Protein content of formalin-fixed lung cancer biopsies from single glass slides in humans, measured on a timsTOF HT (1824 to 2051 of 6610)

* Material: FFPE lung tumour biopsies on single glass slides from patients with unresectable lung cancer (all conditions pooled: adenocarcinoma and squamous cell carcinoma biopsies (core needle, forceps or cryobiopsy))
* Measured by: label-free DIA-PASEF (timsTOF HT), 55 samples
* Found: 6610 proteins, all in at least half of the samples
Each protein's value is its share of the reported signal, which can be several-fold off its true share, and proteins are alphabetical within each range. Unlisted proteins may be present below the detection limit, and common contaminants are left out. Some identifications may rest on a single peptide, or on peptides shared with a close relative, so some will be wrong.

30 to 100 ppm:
gene_name,protein_name
A2ML1,Alpha-2-macroglobulin-like protein 1
ADD2,Beta-adducin
ADH7,All-trans-retinol dehydrogenase [NAD(+)] ADH7
AGPS,"Alkyldihydroxyacetonephosphate synthase, peroxisomal"
AGR3,Anterior gradient protein 3
ALAD,Delta-aminolevulinic acid dehydratase
ALDH18A1,Delta-1-pyrroline-5-carboxylate synthase
ALDH3B1,Aldehyde dehydrogenase family 3 member B1
ALG13,UDP-N-acetylglucosamine transferase subunit ALG13
ALOX5,Polyunsaturated fatty acid 5-lipoxygenase
AP3B1,AP-3 complex subunit beta-1
AP3S1,AP-3 complex subunit sigma-1
AQR,RNA helicase aquarius
ARFGAP2,ADP-ribosylation factor GTPase-activating protein 2
ARGLU1,Arginine and glutamate-rich protein 1
ARHGAP17,Rho GTPase-activating protein 17
ATL2,Atlastin-2
ATOX1,Copper transport protein ATOX1
ATP2B3,Plasma membrane calcium-transporting ATPase 3
ATP6V0A1,V-type proton ATPase 116 kDa subunit a 1
ATXN10,Ataxin-10
BAG2,BAG family molecular chaperone regulator 2
BCAS2,Pre-mRNA-splicing factor SPF27
BCL2L13,Bcl-2-like protein 13
BDH2,Dehydrogenase/reductase SDR family member 6
BMS1,Ribosome biogenesis protein BMS1 homolog
BPNT2,"Golgi-resident adenosine 3',5'-bisphosphate 3'-phosphatase"
C11orf68,UPF0696 protein C11orf68
C4BPB,C4b-binding protein beta chain
C8B,Complement component C8 beta chain
CAVIN3,Caveolae-associated protein 3
CCDC47,PAT complex subunit CCDC47
CCDC6,Coiled-coil domain-containing protein 6
CD14,Monocyte differentiation antigen CD14
CDC42BPB,Serine/threonine-protein kinase MRCK beta
CDK1,Cyclin-dependent kinase 1
CHMP1A,Charged multivesicular body protein 1a
COASY,Bifunctional coenzyme A synthase
COL21A1,Collagen alpha-1(XXI) chain
COL5A2,Collagen alpha-2(V) chain
COMMD6,COMM domain-containing protein 6
CSNK2A1,Casein kinase II subunit alpha
CTBP1,C-terminal-binding protein 1
CTSA,Lysosomal protective protein
CUTA,Protein CutA
CZIB,CXXC motif containing zinc binding protein
DAP3,Small ribosomal subunit protein mS29
DCPS,m7GpppX diphosphatase
DDI2,Protein DDI1 homolog 2
DGKA,Diacylglycerol kinase alpha
DKC1,H/ACA ribonucleoprotein complex subunit DKC1
DNASE2,Deoxyribonuclease-2-alpha
DOCK1,Dedicator of cytokinesis protein 1
DPP3,Dipeptidyl peptidase 3
DUSP23,Dual specificity protein phosphatase 23
ECPAS,Proteasome adapter and scaffold protein ECM29
EDC4,Enhancer of mRNA-decapping protein 4
EIF2B5,Translation initiation factor eIF2B subunit epsilon
EIF3A,Eukaryotic translation initiation factor 3 subunit A
EIF4E,Eukaryotic translation initiation factor 4E
EPN1,Epsin-1
EPS15,Epidermal growth factor receptor substrate 15
EPS8,Epidermal growth factor receptor kinase substrate 8
EPS8L2,Epidermal growth factor receptor kinase substrate 8-like protein 2
ERAP1,Endoplasmic reticulum aminopeptidase 1
EXOSC3,Exosome complex component RRP40
FAM107B,Protein FAM107B
FDPS,Farnesyl pyrophosphate synthase
FECH,"Ferrochelatase, mitochondrial"
FHL2,Four and a half LIM domains protein 2
FLNC,Filamin-C
FMNL1,Formin-like protein 1
FMOD,Fibromodulin
GBE1,"1,4-alpha-glucan-branching enzyme"
GC,Vitamin D-binding protein
GCLM,Glutamate--cysteine ligase regulatory subunit
GGH,Gamma-glutamyl hydrolase
GIPC1,PDZ domain-containing protein GIPC1
GMPPB,Mannose-1-phosphate guanylyltransferase catalytic subunit beta
GNAI1,Guanine nucleotide-binding protein G(i) subunit alpha-1
GNG7,Guanine nucleotide-binding protein G(I)/G(S)/G(O) subunit gamma-7
GOLT1B,Vesicle transport protein GOT1B
GORASP2,Golgi reassembly-stacking protein 2
GSS,Glutathione synthetase
GSTT1,Glutathione S-transferase theta-1
GTF2F1,General transcription factor IIF subunit 1
HCFC1,Host cell factor 1
HINT1,Adenosine 5'-monophosphoramidase HINT1
HLA-E,"HLA class I histocompatibility antigen, alpha chain E"
HMOX1,Heme oxygenase 1
HS6ST1,Heparan-sulfate 6-O-sulfotransferase 1
HSBP1,Heat shock factor-binding protein 1
HSPBP1,Hsp70-binding protein 1
HTRA1,Serine protease HTRA1
HTRA2,"Serine protease HTRA2, mitochondrial"
IGF2BP2,Insulin-like growth factor 2 mRNA-binding protein 2
IGF2R,Cation-independent mannose-6-phosphate receptor
IGKV3-20,Immunoglobulin kappa variable 3-20
IGKV3D-20,Immunoglobulin kappa variable 3D-20
IKBKB,Inhibitor of nuclear factor kappa-B kinase subunit beta
IMPA1,Inositol monophosphatase 1
IVL,Involucrin
JCHAIN,Immunoglobulin J chain
KRAS,GTPase KRas
KYNU,Kynureninase
LBR,Delta(14)-sterol reductase LBR
LCP2,Lymphocyte cytosolic protein 2
LIMS1,LIM and senescent cell antigen-like-containing domain protein 1
LRBA,Lipopolysaccharide-responsive and beige-like anchor protein
LTC4S,Leukotriene C4 synthase
LYN,Tyrosine-protein kinase Lyn
MACF1,microtubule actin crosslinking factor 1
MAPK14,Mitogen-activated protein kinase 14
MARS1,"Methionine--tRNA ligase, cytoplasmic"
MBNL1,Muscleblind-like protein 1
MEMO1,Protein MEMO1
METTL26,Methyltransferase-like 26
MFF,Mitochondrial fission factor
MGST3,"Glutathione S-transferase 3, mitochondrial"
MRC1,Macrophage mannose receptor 1
MRE11,Double-strand break repair protein MRE11
MRPL18,Large ribosomal subunit protein uL18m
MRPL22,Large ribosomal subunit protein uL22m
MRPL4,Large ribosomal subunit protein uL4m
MRPL45,Large ribosomal subunit protein mL45
MRPL49,Large ribosomal subunit protein mL49
MRPS27,Small ribosomal subunit protein mS27
MSH6,DNA mismatch repair protein Msh6
MUC5AC,Mucin-5AC
MYDGF,Myeloid-derived growth factor
MYO1D,Unconventional myosin-Id
NAE1,NEDD8-activating enzyme E1 regulatory subunit
NAPG,Gamma-soluble NSF attachment protein
NCF1,Neutrophil cytosol factor 1
NCF2,Neutrophil cytosol factor 2
NCF4,Neutrophil cytosol factor 4
NCK1,SH2/SH3 adapter protein NCK1
NDUFB11,"NADH dehydrogenase [ubiquinone] 1 beta subcomplex subunit 11, mitochondrial"
NDUFB6,NADH dehydrogenase [ubiquinone] 1 beta subcomplex subunit 6
NDUFS6,"NADH dehydrogenase [ubiquinone] iron-sulfur protein 6, mitochondrial"
NECAP2,Adaptin ear-binding coat-associated protein 2
NEXN,Nexilin
NIF3L1,NIF3-like protein 1
NPHP1,Nephrocystin-1
NUP133,Nuclear pore complex protein Nup133
NUP160,Nuclear pore complex protein Nup160
NUP210,Nuclear pore membrane glycoprotein 210
NUP54,Nucleoporin p54
NUP88,Nuclear pore complex protein Nup88
OCIAD2,OCIA domain-containing protein 2
OGT,UDP-N-acetylglucosamine--peptide N-acetylglucosaminyltransferase 110 kDa subunit
OS9,Protein OS-9
PACS1,Phosphofurin acidic cluster sorting protein 1
PAIP1,Polyadenylate-binding protein-interacting protein 1
PCCB,"Propionyl-CoA carboxylase beta chain, mitochondrial"
PDCD6,Programmed cell death protein 6
PDE12,"2',5'-phosphodiesterase 12"
PDLIM5,PDZ and LIM domain protein 5
PDXDC1,Pyridoxal-dependent decarboxylase domain-containing protein 1
PGM2L1,"Glucose 1,6-bisphosphate synthase"
PNN,Pinin
POFUT1,GDP-fucose protein O-fucosyltransferase 1
PPAT,Amidophosphoribosyltransferase
PPID,Peptidyl-prolyl cis-trans isomerase D
PPP1R14B,Protein phosphatase 1 regulatory subunit 14B
PREB,Guanine nucleotide-exchange factor SEC12
PRPF40A,Pre-mRNA-processing factor 40 homolog A
PTF1A,Pancreas transcription factor 1 subunit alpha
PTGFRN,Prostaglandin F2 receptor negative regulator
PUS1,Pseudouridylate synthase 1 homolog
RAB44,Ras-related protein Rab-44
RAE1,mRNA export factor RAE1
RALB,Ras-related protein Ral-B
RANBP2,E3 SUMO-protein ligase RanBP2
RBPMS,RNA-binding protein with multiple splicing
RER1,Protein RER1
RETREG3,Reticulophagy regulator 3
RNMT,mRNA cap guanine-N(7) methyltransferase
RPA3,Replication protein A 14 kDa subunit
RRP1,Ribosomal RNA processing protein 1 homolog A
RSL1D1,Ribosomal L1 domain-containing protein 1
RTCA,RNA 3'-terminal phosphate cyclase
SCCPDH,Saccharopine dehydrogenase-like oxidoreductase
SDC4,Syndecan-4
SELENOT,Thioredoxin reductase-like selenoprotein T
SEPTIN10,Septin-10
SFT2D3,Vesicle transport protein SFT2C
SH3BGRL,Adapter SH3BGRL
SH3BP1,SH3 domain-binding protein 1
SH3GLB1,Endophilin-B1
SHFL,Shiftless antiviral inhibitor of ribosomal frameshifting protein
SKIC8,Superkiller complex protein 8
SLC39A11,Zinc transporter ZIP11
SMARCA5,SWI/SNF-related matrix-associated actin-dependent regulator of chromatin subfamily A member 5
SMARCC2,SWI/SNF complex subunit SMARCC2
SMARCD2,SWI/SNF-related matrix-associated actin-dependent regulator of chromatin subfamily D member 2
SMS,Spermine synthase
SMTN,Smoothelin
SNAP29,Synaptosomal-associated protein 29
SNRPC,U1 small nuclear ribonucleoprotein C
SNX1,Sorting nexin-1
SNX18,Sorting nexin-18
SNX9,Sorting nexin-9
SPAG9,C-Jun-amino-terminal kinase-interacting protein 4
SPTA1,"Spectrin alpha chain, erythrocytic 1"
STXBP2,Syntaxin-binding protein 2
SUCLA2,"Succinate--CoA ligase [ADP-forming] subunit beta, mitochondrial"
SYNM,Synemin
TBL3,Transducin beta-like protein 3
TCEA1,Transcription elongation factor A protein 1
TCIRG1,V-type proton ATPase 116 kDa subunit a 3
TGFB1I1,Transforming growth factor beta-1-induced transcript 1 protein
THOC2,THO complex subunit 2
THY1,Thy-1 membrane glycoprotein
TIMM8A,Mitochondrial import inner membrane translocase subunit Tim8 A
TMBIM1,Protein lifeguard 3
TMED4,Transmembrane emp24 domain-containing protein 4
TNKS1BP1,182 kDa tankyrase-1-binding protein
TOMM70,Mitochondrial import receptor subunit TOM70
TP53BP1,TP53-binding protein 1
TPP2,Tripeptidyl-peptidase 2
TXN2,"Thioredoxin, mitochondrial"
UBE2D3,Ubiquitin-conjugating enzyme E2 D3
UBE2V2,Ubiquitin-conjugating enzyme E2 variant 2
UBXN1,UBX domain-containing protein 1
VAMP5,Vesicle-associated membrane protein 5
VPS16,Vacuolar protein sorting-associated protein 16 homolog
XRN2,5'-3' exoribonuclease 2